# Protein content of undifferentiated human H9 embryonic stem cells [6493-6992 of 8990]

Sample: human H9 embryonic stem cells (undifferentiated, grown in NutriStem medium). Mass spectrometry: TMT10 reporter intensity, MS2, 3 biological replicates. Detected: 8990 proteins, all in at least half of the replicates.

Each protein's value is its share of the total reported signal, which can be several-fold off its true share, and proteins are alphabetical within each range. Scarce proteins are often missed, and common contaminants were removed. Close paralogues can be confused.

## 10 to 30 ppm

  ABHD6
  ABITRAM
  ABL2
  ACTR3B
  ACTR6
  ACVR2A
  ACVR2B
  ADAM15
  ADCY6
  ADGRE5
  ADSS1
  AEBP2
  AGFG2
  AGO3
  AGO4
  AIG1
  AKAP10
  ALDH1A2
  ALG3
  ALKBH8
  AMBRA1
  AMOTL1
  ANAPC16
  ANKIB1
  ANKRD46
  ANKRD52
  AOX1
  AP5M1
  APBB2
  ARHGAP19
  ARHGAP45
  ARHGEF39
  ARID4A
  ASB6
  ASDURF
  ASNSD1
  ATF1
  ATN1
  ATP11B
  ATP13A3
  ATP5ME
  B4GAT1
  BAD
  BAK1
  BBS1
  BBS2
  BBS9
  BET1L
  BLTP2
  BMP1
  BNC2
  BNIP3
  BOD1
  BRI3BP
  BRWD3
  C14orf119
  C15orf40
  CA14
  CACNB3
  CAMKK1
  CAMLG
  CARMIL2
  CARS
  CASP8AP2
  CBFA2T2
  CCDC82
  CCNT2
  CDC42BPG
  CDR2L
  CDT1
  CENATAC
  CENPM
  CENPS
  CEP72
  CFAP418
  CHD9
  CHFR
  CHPF
  CIAO2A
  CLN5
  CLUAP1
  CMC1
  CNST
  COBLL1
  COLGALT2
  CPAMD8
  CPTP
  CRTC3
  CST3
  CTBS
  CTDSPL
  CTNNBIP1
  CUZD1
  DCAF11
  DCP2
  DCUN1D3
  DDR2
  DDX11L8
  DEF6
  DENND11
  DENND3
  DENND5B
  DEPDC1B
  DIS3L
  DNAH14
  DNAJB2
  DNAJC30
  DOLK
  DOP1A
  DOP1B
  DPH3
  DPH7
  DTNB
  DYNC2I1
  DYNC2LI1
  EHHADH
  EIF2B4
  ELMO1
  ELN
  ENDOD1
  ERCC1
  ERGIC2
  ETAA1
  F3
  FABP4
  FAM3A
  FAM76A
  FANCB
  FANCG
  FAS
  FASTKD3
  FAT4
  FBN3
  FBXL20
  FBXO11
  FDX1
  FEZ1
  FEZ2
  FGD1
  FGFR1OP2
  FIGNL1
  FIRRM
  FIZ1
  FKBP1B
  FLVCR1
  FOXN3
  FOXO3
  FST
  FXYD7
  FZD2
  GABARAPL1
  GALK2
  GALNT16
  GALNT17
  GARRE1
  GBA2
  GLCCI1
  GNAZ
  GNG2
  GPATCH11
  GPBP1
  GPRC5B
  GRB7
  GSDMA
  GSKIP
  GXYLT1
  H3-7
  HASPIN
  HCFC2
  HDAC5
  HELQ
  HELZ2
  HERPUD2
  HIC2
  HINT3
  HMCN1
  HPS5
  HS6ST2
  HSD17B8
  HSPA12A
  HSPB2
  IDUA
  IFT52
  IGFBP4
  IGLON5
  IL6ST
  ILRUN
  ING5
  INO80
  IPMK
  IRAK4
  IRS2
  ISL1/ISL2
  ITFG2
  ITGB1BP1
  ITM2B
  ITPKC
  IVL
  JUN
  KAT6A
  KAT6B
  KAZN
  KCTD17
  KIAA2013
  KIF16B
  KIF18A
  KIFAP3
  KLF16
  KLHDC8B
  KLHL12
  KLHL3
  KMO
  LCA5
  LCORL
  LGR4
  LIG4
  LOXL3
  LRIF1
  LRRC4B
  LYRM2
  LYSMD1
  LZTS3
  MACIR
  MAGEL2
  MARF1
  MAST2
  MAX
  MCUB
  MDFIC
  MED10
  MED11
  MED26
  MEF2D
  MEST
  METTL18
  MICALL2
  MIGA1
  MIPOL1
  MITD1
  MMP15
  MON1B
  MPHOSPH9
  MPP1
  MROH1
  MSANTD2
  MT-ND5
  MT1E
  MT1F
  MTARC2
  MTERF1
  MTFR1
  MTNAP1
  MUL1
  MYADM
  MYCN
  MYH11
  MYL4
  MYO5B
  MYO9A
  NAA40
  NCALD
  NCOA1
  NCOA3
  NDOR1
  NDST1
  NDUFA3
  NDUFAF3
  NDUFAF5
  NEIL2
  NHSL1
  NINL
  NIPA2
  NMNAT1
  NPR2
  NR2C2AP
  OGFRL1
  OMA1
  OSBPL6
  PACSIN1
  PAMR1
  PANK2
  PAX6
  PCBP4
  PCDHGB7/PCDHGB2
  PCNX3
  PCTP
  PDE6D
  PDK2
  PDRG1
  PGGHG
  PGK2
  PHAF1
  PHF20L1
  PIAS3
  PIGL
  PIK3CA
  PITPNM2
  PKMYT1
  PKN3
  PLCD3
  PLD2
  POC1A
  POLR2M
  POMGNT1
  POP5
  POSTN
  PPCDC
  PPP1R11
  PPP2R3C
  PPT2
  PRKD1
  PRNP
  PROCR
  PTGS2
  PTP4A2
  PVR
  RAB24
  RAB2B
  RAB30
  RAB39B
  RAB3A
  RAB3C
  RAB3IL1
  RANBP10
  RAP1A
  RAX
  RBCK1
  RBM23
  RCE1
  REXO1
  RGL2
  RGP1
  RHBDF2
  RNF10
  RNF11
  RNF185
  RNF216
  RPS6KC1
  RRAGA/RRAGB
  RRN3
  RTKN2
  RTN2
  RTTN
  RXRA
  SAC3D1
  SCLT1
  SCO2
  SCRN2
  SCUBE1
  SDCCAG8
  SEC11C
  SEC61A2
  SELENOK
  SELENOS
  SEMA3C
  SERF1A
  SESN2
  SETD7
  SHCBP1
  SIAH1
  SIRPA
  SIX3
  SKI
  SLC11A2
  SLC16A2
  SLC17A5
  SLC30A7
  SLC35E1
  SLC38A9
  SLC43A2
  SLC43A3
  SMARCD3
  SMCR8
  SMIM26
  SMPD1
  SMYD3
  SNRNP48
  SNTA1
  SNX15
  SNX16
  SNX19
  SNX21
  SNX7
  SOX13
  SOX21
  SP4
  SPINT2
  SPIRE1
  SPRY4
  SPRYD7
  SRGAP3
  SRR
  SSH3
  STAP2
  STEAP3
  STK11IP
  STYX
  SUGCT
  SULT1A1
  SYNC
  SYT2
  SYVN1
  SZT2
  TAF12
  TAF1B
  TBC1D1
  TBX3
  TCEANC2
  TDG
  TEAD1
  TEAD2
  TENM4
  TEPSIN
  TET1
  TGFB1
  TGFB2
  THAP9
  THBS2
  THEM6
  TICRR
  TIMM10B
  TIMM29
  TMCO3
  TMED5
  TMEM131L
  TMEM192
  TMEM208
  TMEM222
  TMEM65
  TMEM68
  TMEM9
  TMLHE
  TMOD1
  TMOD2
  TMSB15B/TMSB15A
  TNFAIP2
  TNKS
  TOM1L1
  TOMM40L
  TOR4A
  TPRKB
  TRAF3IP1
  TRAF7
  TRANK1
  TRAPPC10
  TRIM11
  TRMT44
  TRMT61B
  TRO
  TRPC4
  TRPC4AP
  TRUB2
  TSSC4
  TTC9
  TUBA8
  TULP3
  TXNDC15
  TYSND1
  UBE2J2
  UBXN2B
  ULK1
  UPF3A
  URGCP
  VAV1
  VHL
  VMA21
  VPS26C
  VRK3
  WDR13
  WDR20
  WDR47
  WDR81
  WLS
  WNT5B
  XRCC3
  XYLB
  YBX2
  YIF1A
  YOD1
  YPEL5
  ZBTB12
  ZCCHC10
  ZDHHC5
  ZFP62
  ZFP64
  ZFX/ZFY
  ZMYND19
  ZNF131
  ZNF141
  ZNF189
  ZNF358
  ZNF460
  ZNF511
  ZNF627
  ZNF655
  ZNF738
  ZNF740
  ZNF777
  ZSCAN21
  ZSCAN26